Guanylate cyclase soluble subunit alpha-2 (GUCY1A2), Homo sapiens

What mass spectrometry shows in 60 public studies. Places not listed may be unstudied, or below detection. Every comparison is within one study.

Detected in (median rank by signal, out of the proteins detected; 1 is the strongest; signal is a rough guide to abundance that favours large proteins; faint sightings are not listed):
  prefrontal cortex; no. 1200 of 8500 (1 study)
  white matter; no. 1300 of 6900 (1 study)
  prostate cancer organoids; no. 1600 of 7100 (1 study)
  temporal cortex; no. 1500 of 4800 (2 studies, 990 to 2000)
  hippocampal graft (Homo sapiens with Mus musculus); no. 2000 of 7600 (1 study)
  cerebral cortex; no. 1700 of 5500 (5 studies, 1200 to 2400)
  premotor cortex; no. 1500 of 3700 (1 study)
  entorhinal cortex; no. 1800 of 4800 (1 study)
  frontal cortex; no. 1600 of 3900 (4 studies, 1300 to 1700)
  CA1 region of hippocampus; no. 1900 of 5300 (1 study)
  sensorimotor cortex; no. 1500 of 3200 (1 study)
  perirhinal cortex; no. 1900 of 4900 (1 study)
  KM12L4a cells; no. 2200 of 5600 (1 study)
  middle temporal gyrus; no. 1700 of 3200 (1 study)
  hippocampus; no. 2100 of 4200 (3 studies, 1700 to 2500)
  parietal cortex; no. 2000 of 3700 (1 study)
  placental villi; no. 1900 of 3200 (1 study)
  placental villi (Homo sapiens with Zika virus); no. 2000 of 3200 (1 study)
  cerebellum; no. 2100 of 3500 (2 studies, 1700 to 2500)
  dentate gyrus; no. 2500 of 4900 (1 study)
  subcutaneous adipose tissue; no. 2300 of 3900 (1 study)
  22Rv1 cells; no. 3100 of 7000 (2 studies, 1600 to 4600)
  Purkinje cells; no. 2200 of 3400 (1 study)
  occipital cortex; no. 2400 of 3800 (1 study)
  cortical organoids; no. 3100 of 6100 (1 study)
  brain; no. 2900 of 4900 (4 studies, 1600 to 3400)
  lung; no. 3900 of 8300 (2 studies, 3700 to 4200)
  substantia nigra; no. 3300 of 5200 (1 study)
  lentoid bodies; no. 4500 of 8700 (1 study)
  D283 Med cells; no. 4800 of 9600 (1 study)
  iPSC-derived cardiomyocytes; no. 3900 of 6000 (1 study)
  tumor; no. 4000 of 6200 (1 study)
  kidney; no. 4100 of 6400 (1 study)
  prostate cancer cells; no. 5000 of 9600 (1 study)
  iPSC-derived dopaminergic neurons; no. 4900 of 8800 (1 study)
  exocrine pancreas; no. 4400 of 6700 (1 study)
  cerebral organoids; no. 4700 of 7800 (1 study)
  iPSC-derived astrocytes (Homo sapiens with JC polyomavirus); no. 4700 of 7600 (1 study)
  iPSC-derived neuronal cells; no. 4800 of 7600 (1 study)
  HEK293 cells; no. 7500 of 11000 (1 study)

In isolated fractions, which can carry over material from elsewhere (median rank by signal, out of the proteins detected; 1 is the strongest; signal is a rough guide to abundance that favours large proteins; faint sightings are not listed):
  angular gyrus, sarkosyl-insoluble fraction; no. 920 of 7500 (1 study)
  angular gyrus, Sarkosyl-soluble fraction; no. 1100 of 4000 (1 study)

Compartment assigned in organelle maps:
  plasma membrane (UniProt gives cytoplasm); iNeurons

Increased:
  human 22Rv1 prostate cancer cells vs human RWPE-1 benign prostate epithelial cells; 22Rv1 prostate cancer cells vs benign RWPE-1 cells, both in MEM: quantified only in 22Rv1 (n=3)
  brain microvessels isolated from post-mortem human cortex; development group (neonates and infants) vs children and adults: 2.6× (n=10)
  10-week cortical organoids differentiated from human induced pluripotent stem cells vs human induced pluripotent stem cells (UCLiOO017-A-1 line); cortical organoids (IDMA medium) vs undifferentiated iPSCs: quantified only in IDMA organoid (n=3)
  10-week cortical organoids differentiated from human induced pluripotent stem cells vs human induced pluripotent stem cells (UCLiOO017-A-1 line); cortical organoids (BrainPhys medium) vs undifferentiated iPSCs: quantified only in BrainPhys organoid (n=3)
  human neural stem cells differentiated in culture for 14 days vs human neural stem cells in culture; 14 days of differentiation (PBS) vs undifferentiated: 2.1× (n=3)
  human HEK293T cells; chronic heat stress 39 °C for 1 day vs 37 °C, Hsp90β knockout: 3.4× (n=3)
  human HEK293T cells; chronic heat stress 39 °C for 4 days vs 37 °C, Hsp90β knockout: 3× (n=3)
  human Huh7 hepatoma cells; 10 mM FAC vs untreated: 1.5× (n=4)
  human hiPSC-derived Ngn2-induced neurons vs human hiPSCs; Ngn2-induced neurons (18 days) vs hiPSCs: quantified only in iN neurons (n=2)
  human iPSC-derived cells carrying doxycycline-inducible NGN2, cultured feeder-free; day 14 of neuronal induction vs undifferentiated iPSCs: quantified only in Day 14 neurons (n=3)
  human iPSC-derived cardiomyocytes; day 60 vs day 5 of maturation, wild type: quantified only in WT day 60 flat (n=3)
  human SH-SY5Y neuroblastoma cells; differentiation for 10 days vs undifferentiated, wild type: 1.5× (n=3)
  tissue-engineered human veins; reconditioning with whole blood vs decellularized: 2× (n=15)

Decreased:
  adrenal gland tissue from children; adrenocortical tumour vs normal adrenal tissue: 2.1× (n=32)
  laser-microdissected epithelial cells from human fallopian tube lesions and high-grade serous carcinoma; invasive carcinoma vs FOXJ1-negative epithelium: 3.2× (n=6)
  human HEK293 wild-type cells; hypoxia (1% O2, 1 week) vs normoxia (21% O2): 1.8× (n=3)
  lung tissue of non-small cell lung cancer patients; lung tumor vs normal tumor-adjacent tissue: 2.1× (n=25)
  early-stage non-small cell lung cancer tumours; large cell carcinoma vs adenocarcinoma: 1.4× (n=22)
  hSYN1::dTomato-positive cells FACS-sorted from telencephalic organoids grown from human H9 dual reporter stem cells; day 120 vs day 40 in hSYN1::dTomato+ neurons: 2.8× (n=3)

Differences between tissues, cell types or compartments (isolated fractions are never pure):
  laser-microdissected epithelial cells from human fallopian tube lesions and high-grade serous carcinoma; FOXJ1-positive vs FOXJ1-negative epithelium: 2× lower (n=25)